Pseudomonas aeruginosa ybdL (Putative aminotransferase)

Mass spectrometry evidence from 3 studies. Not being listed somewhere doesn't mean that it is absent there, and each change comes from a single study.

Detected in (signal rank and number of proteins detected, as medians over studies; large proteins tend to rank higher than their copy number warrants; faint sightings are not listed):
- pellicle biofilm	no. 280 of 1800 (1 study)
- cultured cells	no. 1500 of 2700 (3 studies, 510 to 1700)

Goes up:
- Pseudomonas aeruginosa UCBPP-PA14 cells in MOPS minimal medium; nutrient-replete growth vs 48 h nitrogen starvation: 3.4x (n=4)